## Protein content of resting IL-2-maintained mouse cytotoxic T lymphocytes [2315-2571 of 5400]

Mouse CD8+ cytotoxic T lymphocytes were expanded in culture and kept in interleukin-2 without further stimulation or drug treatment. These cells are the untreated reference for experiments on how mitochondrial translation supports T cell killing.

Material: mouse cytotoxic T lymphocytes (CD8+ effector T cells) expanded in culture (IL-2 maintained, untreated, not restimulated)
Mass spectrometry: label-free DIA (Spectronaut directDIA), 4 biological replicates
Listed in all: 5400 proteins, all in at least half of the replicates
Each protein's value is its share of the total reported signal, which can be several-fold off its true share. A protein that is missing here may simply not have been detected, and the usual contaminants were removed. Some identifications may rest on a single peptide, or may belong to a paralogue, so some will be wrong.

rank	gene	protein_id	abundance (ppm)
2315	Faf2	Q3TDN2	25
2316	Alkbh5	Q3TSG4	25
2317	Scamp3	O35609	25
2318	Serpinb1a	Q9D154	25
2319	Fhod1	Q6P9Q4	25
2320	Rassf2	Q8BMS9	25
2321	Ccs	Q9WU84	25
2322	Ramac	Q9CQY2	25
2323	Apip	Q9WVQ5	25
2324	Arf4	P61750	25
2325	Lancl1	O89112	25
2326	Zmpste24	Q80W54	25
2327	Rab8b	P61028	25
2328	Vcpip1	Q8CDG3	25
2329	Mndal	D0QMC3	25
2330	Crnkl1	P63154	25
2331	Hccs	P53702	25
2332	Ubxn4	Q8VCH8	25
2333	Ddx10	Q80Y44	25
2334	Ppwd1	Q8CEC6	25
2335	Lsm7	Q9CQQ8	25
2336	Plekhh1	Q80TI1	25
2337	Smpd4	Q6ZPR5	25
2338	Fmr1	P35922	25
2339	Akap13	E9Q394	25
2340	Cdc34	Q8CFI2	25
2341	Gsk3b	Q9WV60	25
2342	Ctss	O70370	25
2343	Irf8	P23611	25
2344	Mrps9	Q9D7N3	25
2345	Slx9	P58468	25
2346	Dctn4	Q8CBY8	25
2347	Celf1	P28659	25
2348	Dcaf1	Q80TR8	25
2349	Nsa2	Q9CR47	24
2350	Pdlim2	Q8R1G6	24
2351	Wrnip1	Q91XU0	24
2352	Ints7	Q7TQK1	24
2353	Pfdn4	E9Q6U4	24
2354	Emc2	Q9CRD2	24
2355	Mrpl43	Q99N89	24
2356	Ngdn	Q9DB96	24
2357	Ddx24	Q9ESV0	24
2358	Adgre5	Q9Z0M6	24
2359	Uqcrb	Q9D855	24
2360	Btf3l4	Q9CQH7	24
2361	Vps28	Q9D1C8	24
2362	Haus5	Q9D786	24
2363	Zc3hc1	Q80YV2	24
2364	Pex19	Q8VCI5	24
2365	Zc3h14	Q8BJ05	24
2366	Ap3m1	Q9JKC8	24
2367	Nelfcd	Q922L6	24
2368	Usp25	P57080	24
2369	Sh2d2a	Q9QXK9	24
2370	Ogfod3	Q9D136	24
2371	Ube2g1	P62254	24
2372	Dr1	Q91WV0	24
2373	Gsk3a	Q2NL51	24
2374	Tnpo2	Q99LG2	24
2375	Nfatc1	O88942	24
2376	Edc3	Q8K2D3	24
2377	Itpr3	P70227	24
2378	Trappc3	O55013	24
2379	Actn1	Q7TPR4	24
2380	Hbs1l	Q69ZS7	24
2381	Gimap8	Q75N62	24
2382	Lmf2	Q8C3X8	24
2383	Dhrs1	Q99L04	24
2384	Nop9	Q8BMC4	24
2385	Ndufs8	Q8K3J1	24
2386	Nudt9	Q8BVU5	24
2387	Eefsec	Q9JHW4	24
2388	Adi1	Q99JT9	24
2389	Ddx50	Q99MJ9	24
2390	Hmgcl	P38060	23
2391	Dhcr24	Q8VCH6	23
2392	Iap	P03975	23
2393	Nln	Q91YP2	23
2394	Asf1b	Q9DAP7	23
2395	Iws1	Q8C1D8	23
2396	Nelfa	Q8BG30	23
2397	Otud4	B2RRE7	23
2398	Tmem33	Q9CR67	23
2399	Map7d1	A2AJI0	23
2400	Pwp1	Q99LL5	23
2401	Lamp1	P11438	23
2402	Hip1	Q8VD75	23
2403	Atp6v1g1	Q9CR51	23
2404	Arhgap18	Q8K0Q5	23
2405	Chm	Q9QXG2	23
2406	Nfu1	Q9QZ23	23
2407	Paox	Q8C0L6	23
2408	Srsf11	E9Q6E5	23
2409	Crybg1	A0A0G2JG52	23
2410	Trmt1l	A2RSY6	23
2411	Sptlc1	O35704	23
2412	Dynlrb1	P62627	23
2413	Map2k4	P47809	23
2414	Trmt5	Q9D0C4	23
2415	Pdxdc1	Q99K01	23
2416	Srp19	Q9D7A6	23
2417	Pin4	Q9CWW6	23
2418	Rwdd1	Q9CQK7	23
2419	Fyn	P39688	23
2420	Mrps27	Q8BK72	23
2421	Faim	Q9WUD8	23
2422	Nt5dc1	Q8C5P5	23
2423	Kpna1	Q60960	23
2424	Dnaaf5	B9EJR8	23
2425	Rab4b	Q91ZR1	23
2426	Bcl2	P10417	22
2427	Rsf1	E9PWW9	22
2428	Vamp3	P63024	22
2429	Cnot2	Q8C5L3	22
2430	Tkfc	Q8VC30	22
2431	Skap1	Q3UUV5	22
2432	Twf1	Q91YR1	22
2433	Samsn1	P57725	22
2434	Cdc123	Q8CII2	22
2435	Ppp4r3b	Q922R5	22
2436	Grk6	O70293	22
2437	Mnat1	P51949	22
2438	Nipbl	Q6KCD5	22
2439	Tpd52	Q62393	22
2440	Ppa2	Q91VM9	22
2441	Ltb4r	O88855	22
2442	Nol10	Q5RJG1	22
2443	Pclaf	Q9CQX4	22
2444	Riox1	Q9JJF3	22
2445	Mre11	Q61216	22
2446	Rigi	Q6Q899	22
2447	Tnfaip8	Q921Z5	22
2448	Gys1	Q9Z1E4	22
2449	Traf3ip3	Q8C0G2	22
2450	Tgfb1	P04202	22
2451	Trrap	Q80YV3	22
2452	Nudt2	P56380	22
2453	Nt5c2	Q3V1L4	22
2454	Snx27	Q3UHD6	22
2455	Araf	P04627	22
2456	Ubxn7	Q6P5G6	22
2457	Htatsf1	Q8BGC0	22
2458	Rpl39	P62892	22
2459	Golga3	P55937	22
2460	Irf3	P70671	22
2461	Rnf20	Q5DTM8	22
2462	Mrps23	Q8VE22	22
2463	Dop1b	Q3UHQ6	22
2464	Ncdn	Q9Z0E0	22
2465	Vma21	Q78T54	22
2466	Pycr3	Q9DCC4	22
2467	Mapkapk2	P49138	22
2468	Epb41l2	O70318	22
2469	Rrp7a	Q9D1C9	22
2470	Mtx1	P47802	22
2471	Suz12	Q80U70	22
2472	Zng1	Q8VEH6	22
2473	Npepl1	Q6NSR8	22
2474	Rpap3	Q9D706	22
2475	Itk	Q03526	22
2476	Fxr2	Q9WVR4	22
2477	Aldh2	P47738	22
2478	Cyth4	Q80YW0	22
2479	Prkar2a	P12367	22
2480	Gimap1	P70224	22
2481	Gnl2	Q99LH1	22
2482	Sec24b	Q80ZX0	22
2483	Tmem167a	Q9CR64	22
2484	Rcl1	Q9JJT0	22
2485	Clptm1	Q8VBZ3	21
2486	Vps26a	P40336	21
2487	Abr	Q5SSL4	21
2488	Rraga	Q80X95	21
2489	Acsl3	Q9CZW4	21
2490	Rap2b	P61226	21
2491	Tmem14c	Q9CQN6	21
2492	Ankle2	Q6P1H6	21
2493	Wdr26	Q8C6G8	21
2494	Srsf9	Q9D0B0	21
2495	Asah1	Q9WV54	21
2496	Babam2	Q8K3W0	21
2497	Rragc	Q99K70	21
2498	Dgka	O88673	21
2499	Tram1	Q91V04	21
2500	Rab3il1	Q8VDV3	21
2501	Rpp30	O88796	21
2502	Ptgr2	Q8VDQ1	21
2503	Rbm27	Q5SFM8	21
2504	Ppif	Q99KR7	21
2505	Keap1	Q9Z2X8	21
2506	Vma22	Q8VE99	21
2507	Sdhc	Q9CZB0	21
2508	Snx9	Q91VH2	21
2509	Ppig	A2AR02	21
2510	Slc39a8	Q91W10	21
2511	Dennd4c	A6H8H2	21
2512	Ints1	Q6P4S8	21
2513	Rexo4	Q6PAQ4	21
2514	Mrpl37	Q921S7	21
2515	Sfxn3	Q91V61	21
2516	Cfap20	Q8BTU1	20
2517	Man2c1	Q91W89	20
2518	Tnf	P06804	20
2519	Bmal2	Q2VPD4	20
2520	Dido1	Q8C9B9	20
2521	Cdk7	Q03147	20
2522	Vps33b	P59016	20
2523	Sec62	Q8BU14	20
2524	Mesd	Q9ERE7	20
2525	Galns	Q571E4	20
2526	Pigk	Q9CXY9	20
2527	Pom121	Q8K3Z9	20
2528	Ap1s1	P61967	20
2529	Herc4	Q6PAV2	20
2530	Brd2	Q7JJ13	20
2531	Gatm	Q9D964	20
2532	Bacc1	Q9DCT6	20
2533	Chchd2	Q9D1L0	20
2534	Get4	Q9D1H7	20
2535	Ccna2	P51943	20
2536	Med30	Q9CQI9	20
2537	Trac	P01849	20
2538	Ets1	P27577	20
2539	Sltm	Q8CH25	20
2540	Slc7a1	Q09143	20
2541	Dlgap5	Q8K4R9	20
2542	Ptpn23	Q6PB44	20
2543	Mdc1	Q5PSV9	20
2544	Trir	Q9D735	20
2545	Egln1	Q91YE3	20
2546	Npc1	O35604	20
2547	Dgkz	Q80UP3	20
2548	Eri1	Q7TMF2	20
2549	Noc3l	Q8VI84	20
2550	Coasy	Q9DBL7	20
2551	Cd82	P40237	20
2552	Armc6	Q8BNU0	20
2553	Bptf	A2A654	20
2554	Rab3gap2	Q8BMG7	20
2555	Gtf2e2	Q9D902	20
2556	Cdkn2aip	Q8BI72	20
2557	Hddc2	Q3SXD3	20
2558	Jund	P15066	20
2559	Fanci	Q8K368	20
2560	Ist1	Q9CX00	20
2561	Pmvk	Q9D1G2	20
2562	Lcmt1	A0A0U1RNF2	20
2563	Scrn2	Q8VCA8	20
2564	Fkbp15	Q6P9Q6	20
2565	Ak4	Q9WUR9	20
2566	Rasgrp2	Q9QUG9	20
2567	Hsdl2	Q2TPA8	20
2568	Ube2o	Q6ZPJ3	20
2569	Eif4a2	P10630	20
2570	Atad2	Q8CDM1	20
2571	Clasp1	Q80TV8	20